Title: Pseudomonas aeruginosa Glycine zipper 2TM domain-containing protein (PA14_50740)

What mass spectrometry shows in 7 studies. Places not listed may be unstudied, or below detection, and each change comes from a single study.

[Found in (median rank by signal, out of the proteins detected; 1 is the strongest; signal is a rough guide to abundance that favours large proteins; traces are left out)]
pellicle biofilm — rank 79 of 1800 (1 study)
cultured cells — rank 100 of 2400 (7 studies, 38 to 390)

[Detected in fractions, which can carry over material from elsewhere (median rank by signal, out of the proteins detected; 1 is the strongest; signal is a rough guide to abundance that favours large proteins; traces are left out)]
cultured cells, polyphosphate granule-enriched pellet — rank 210 of 720 (1 study)

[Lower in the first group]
nutrient-replete growth vs 48 h nitrogen starvation [Pseudomonas aeruginosa UCBPP-PA14 cells in MOPS minimal medium]: 3-fold (n=4)